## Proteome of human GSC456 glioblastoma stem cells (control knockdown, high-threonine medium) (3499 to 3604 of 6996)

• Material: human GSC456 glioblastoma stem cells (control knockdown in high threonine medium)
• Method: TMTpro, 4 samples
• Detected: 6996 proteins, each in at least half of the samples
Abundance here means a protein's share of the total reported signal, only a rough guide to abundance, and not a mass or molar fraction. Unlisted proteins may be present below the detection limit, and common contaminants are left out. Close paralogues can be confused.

| Rank | Gene name | Accession | Description | Share (ppm) |
| --- | --- | --- | --- | --- |
| 3499 | STX5 | Q13190 | Syntaxin-5 | 68 |
| 3500 | NUBPL | Q8TB37 | Iron-sulfur cluster transfer protein NUBPL | 68 |
| 3501 | MRPS30 | Q9NP92 | Large ribosomal subunit protein mL65 | 68 |
| 3502 | EFNB1 | P98172 | Ephrin-B1 | 68 |
| 3503 | EMC7 | Q9NPA0 | Endoplasmic reticulum membrane protein complex subunit 7 | 68 |
| 3504 | ZNF8 | P17098 | Zinc finger protein 8 | 68 |
| 3505 | GGPS1 | O95749 | Geranylgeranyl pyrophosphate synthase | 68 |
| 3506 | NDUFS6 | O75380 | NADH dehydrogenase [ubiquinone] iron-sulfur protein 6, mitochondrial | 67 |
| 3507 | TMEM70 | Q9BUB7 | Transmembrane protein 70, mitochondrial | 67 |
| 3508 | COG2 | Q14746 | Conserved oligomeric Golgi complex subunit 2 | 67 |
| 3509 | PTN | P21246 | Pleiotrophin | 67 |
| 3510 | FAM234A | Q9H0X4 | Protein FAM234A | 67 |
| 3511 | COG6 | Q9Y2V7 | Conserved oligomeric Golgi complex subunit 6 | 67 |
| 3512 | CYFIP2 | E7EVJ5 | Cytoplasmic FMR1-interacting protein | 67 |
| 3513 | CWC15 | Q9P013 | Spliceosome-associated protein CWC15 homolog | 67 |
| 3514 | MRE11 | P49959 | Double-strand break repair protein MRE11 | 67 |
| 3515 | CLCN3 | P51790 | H(+)/Cl(-) exchange transporter 3 | 67 |
| 3516 | NDUFA2 | O43678 | NADH dehydrogenase [ubiquinone] 1 alpha subcomplex subunit 2 | 67 |
| 3517 | S100A4 | P26447 | Protein S100-A4 | 67 |
| 3518 | DNAAF10 | Q96MX6 | Dynein axonemal assembly factor 10 | 67 |
| 3519 | SF3B5 | Q9BWJ5 | Splicing factor 3B subunit 5 | 67 |
| 3520 | LAMTOR2 | Q9Y2Q5 | Ragulator complex protein LAMTOR2 | 67 |
| 3521 | DSN1 | Q9H410 | Kinetochore-associated protein DSN1 homolog | 67 |
| 3522 | PDSS2 | Q86YH6 | All trans-polyprenyl-diphosphate synthase PDSS2 | 67 |
| 3523 | NRBP1 | Q9UHY1 | Nuclear receptor-binding protein | 67 |
| 3524 | STK10 | O94804 | Serine/threonine-protein kinase 10 | 67 |
| 3525 | ISOC2 | Q96AB3 | Isochorismatase domain-containing protein 2 | 67 |
| 3526 | PREB | Q9HCU5 | Guanine nucleotide-exchange factor SEC12 | 67 |
| 3527 | CSNK1E | P49674 | Casein kinase I isoform epsilon | 67 |
| 3528 | SUDS3 | Q9H7L9 | Sin3 histone deacetylase corepressor complex component SDS3 | 67 |
| 3529 | NOC4L | Q9BVI4 | Nucleolar complex protein 4 homolog | 67 |
| 3530 | C1orf198 | Q9H425 | Uncharacterized protein C1orf198 | 67 |
| 3531 | WDR81 | Q562E7 | WD repeat-containing protein 81 | 67 |
| 3532 | UBE2F | C9J9P8 | NEDD8-conjugating enzyme UBE2F | 67 |
| 3533 | CLCN7 | P51798 | H(+)/Cl(-) exchange transporter 7 | 67 |
| 3534 | SLC35F6 | Q8N357 | Solute carrier family 35 member F6 | 67 |
| 3535 | UTP20 | O75691 | Small subunit processome component 20 homolog | 67 |
| 3536 | SLC12A4 | Q9UP95 | Solute carrier family 12 member 4 | 67 |
| 3537 | RMC1 | Q96DM3 | Regulator of MON1-CCZ1 complex | 67 |
| 3538 | USP25 | Q9UHP3 | Ubiquitin carboxyl-terminal hydrolase 25 | 67 |
| 3539 | MTMR12 | Q9C0I1 | Myotubularin-related protein 12 | 67 |
| 3540 | RPUSD2 | Q8IZ73 | Pseudouridylate synthase RPUSD2 | 67 |
| 3541 | CNRIP1 | Q96F85 | CB1 cannabinoid receptor-interacting protein 1 | 67 |
| 3542 | MED23 | Q9ULK4 | Mediator of RNA polymerase II transcription subunit 23 | 67 |
| 3543 | PPP1CB | P62140 | Serine/threonine-protein phosphatase PP1-beta catalytic subunit | 67 |
| 3544 | APPL2 | Q8NEU8 | DCC-interacting protein 13-beta | 66 |
| 3545 | ISG15 | A0A096LNZ9 | Ubiquitin-like protein ISG15 | 66 |
| 3546 | SGSH | P51688 | N-sulphoglucosamine sulphohydrolase | 66 |
| 3547 | MAGI2 | A0A0D9SGI1 | Membrane-associated guanylate kinase, WW and PDZ domain-containing protein 2 | 66 |
| 3548 | HELLS | Q9NRZ9 | Lymphoid-specific helicase | 66 |
| 3549 | EIF4EBP2 | Q13542 | Eukaryotic translation initiation factor 4E-binding protein 2 | 66 |
| 3550 | LCLAT1 | Q6UWP7 | Lysocardiolipin acyltransferase 1 | 66 |
| 3551 | CNOT4 | O95628 | CCR4-NOT transcription complex subunit 4 | 66 |
| 3552 | RNASET2 | D6RHI9 | Ribonuclease T2 | 66 |
| 3553 | PDHX | O00330 | Pyruvate dehydrogenase protein X component, mitochondrial | 66 |
| 3554 | GRPEL2 | Q8TAA5 | GrpE protein homolog 2, mitochondrial | 66 |
| 3555 | CASP6 | P55212 | Caspase-6 | 66 |
| 3556 | PTRH2 | J3KQ48 | Peptidyl-tRNA hydrolase 2, mitochondrial | 66 |
| 3557 | DCAF1 | Q9Y4B6 | DDB1- and CUL4-associated factor 1 | 66 |
| 3558 | RMND1 | Q9NWS8 | Required for meiotic nuclear division protein 1 homolog | 66 |
| 3559 | MVK | F5H8H2 | Mevalonate kinase | 66 |
| 3560 | NDUFAF1 | Q9Y375 | Complex I intermediate-associated protein 30, mitochondrial | 66 |
| 3561 | PAK4 | O96013 | Serine/threonine-protein kinase PAK 4 | 66 |
| 3562 | DDRGK1 | Q96HY6 | DDRGK domain-containing protein 1 | 66 |
| 3563 | CASC3 | O15234 | Protein CASC3 | 66 |
| 3564 | YTHDF1 | Q9BYJ9 | YTH domain-containing family protein 1 | 66 |
| 3565 | PPP2R5C | H0YJ75 | Serine/threonine-protein phosphatase 2A 56 kDa regulatory subunit gamma isoform | 66 |
| 3566 | MRPL57 | Q9BQC6 | Large ribosomal subunit protein mL63 | 66 |
| 3567 | PDK2 | Q15119 | [Pyruvate dehydrogenase (acetyl-transferring)] kinase isozyme 2, mitochondrial | 66 |
| 3568 | VCAN | P13611 | Versican core protein | 66 |
| 3569 | CD99L2 | Q8TCZ2 | CD99 antigen-like protein 2 | 66 |
| 3570 | CHM | P24386 | Rab proteins geranylgeranyltransferase component A 1 | 66 |
| 3571 | NDUFA7 | O95182 | NADH dehydrogenase [ubiquinone] 1 alpha subcomplex subunit 7 | 66 |
| 3572 | ECD | O95905 | Protein ecdysoneless homolog | 66 |
| 3573 | TIMMDC1 | Q9NPL8 | Complex I assembly factor TIMMDC1, mitochondrial | 66 |
| 3574 | MTFP1 | Q9UDX5 | Mitochondrial fission process protein 1 | 65 |
| 3575 | ZFYVE16 | Q7Z3T8 | Zinc finger FYVE domain-containing protein 16 | 65 |
| 3576 | SIRT2 | Q8IXJ6 | NAD-dependent protein deacetylase sirtuin-2 | 65 |
| 3577 | NDUFA8 | P51970 | NADH dehydrogenase [ubiquinone] 1 alpha subcomplex subunit 8 | 65 |
| 3578 | HABP4 | Q5JVS0 | Intracellular hyaluronan-binding protein 4 | 65 |
| 3579 | ARRB1 | P49407 | Beta-arrestin-1 | 65 |
| 3580 | BPGM | P07738 | Bisphosphoglycerate mutase | 65 |
| 3581 | MRPL18 | Q9H0U6 | Large ribosomal subunit protein uL18m | 65 |
| 3582 | RBM33 | Q96EV2 | RNA-binding protein 33 | 65 |
| 3583 | HERC5 | Q9UII4 | E3 ISG15--protein ligase HERC5 | 65 |
| 3584 | PLXNA1 | Q9UIW2 | Plexin-A1 | 65 |
| 3585 | WIPF1 | O43516 | WAS/WASL-interacting protein family member 1 | 65 |
| 3586 | DTNA | Q9Y4J8 | Dystrobrevin alpha | 65 |
| 3587 | CNPY4 | Q8N129 | Protein canopy homolog 4 | 65 |
| 3588 | TAGLN3 | Q9UI15 | Transgelin-3 | 65 |
| 3589 | NSA2 | O95478 | Ribosome biogenesis protein NSA2 homolog | 65 |
| 3590 | CLGN | O14967 | Calmegin | 65 |
| 3591 | CDS2 | O95674 | Phosphatidate cytidylyltransferase 2 | 65 |
| 3592 | PUM2 | Q8TB72 | Pumilio homolog 2 | 65 |
| 3593 | ARL14EP | Q8N8R7 | ARL14 effector protein | 65 |
| 3594 | RPS6KA1 | Q15418 | Ribosomal protein S6 kinase alpha-1 | 65 |
| 3595 | ADI1 | Q9BV57 | Acireductone dioxygenase | 65 |
| 3596 | CDK13 | A0A2R8Y4Z0 | Cyclin-dependent kinase 13 | 65 |
| 3597 | BRWD1 | Q9NSI6 | Bromodomain and WD repeat-containing protein 1 | 65 |
| 3598 | MCFD2 | Q8NI22 | Multiple coagulation factor deficiency protein 2 | 65 |
| 3599 | IFT140 | Q96RY7 | Intraflagellar transport protein 140 homolog | 65 |
| 3600 | ANAPC7 | Q9UJX3 | Anaphase-promoting complex subunit 7 | 65 |
| 3601 | MAP1LC3B | Q9GZQ8 | Microtubule-associated protein 1 light chain 3 beta | 65 |
| 3602 | MECP2 | P51608 | Methyl-CpG-binding protein 2 | 65 |
| 3603 | MSMO1 | Q15800 | Methylsterol monooxygenase 1 | 64 |
| 3604 | ATG4B | Q9Y4P1 | Cysteine protease ATG4B | 64 |